# Eukaryotic translation initiation factor 6 (A0A0U1RQV5), Homo sapiens

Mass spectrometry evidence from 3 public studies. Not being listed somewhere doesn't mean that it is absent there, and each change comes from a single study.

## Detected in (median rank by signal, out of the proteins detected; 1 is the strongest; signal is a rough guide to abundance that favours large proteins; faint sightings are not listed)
- Caki-1 cells; rank 530 of 2200 (1 study)
- semen; rank 600 of 1800 (1 study)
- 786-O cells; rank 610 of 1600 (1 study)

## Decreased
- chronic heat stress 39 °C for 4 days vs 37 °C, wild type — human HEK293T cells — 1.5-fold (n=3)